# NIF3L1 – NIF3-like protein 1, Cavia porcellus

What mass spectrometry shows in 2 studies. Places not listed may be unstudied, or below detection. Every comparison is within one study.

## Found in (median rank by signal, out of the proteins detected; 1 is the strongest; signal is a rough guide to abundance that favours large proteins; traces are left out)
* cochlea; #840 of 1300 (1 study)
* choroid; #2100 of 6700 (1 study)
* retina; #2300 of 6600 (1 study)
* sclera; #2400 of 6100 (1 study)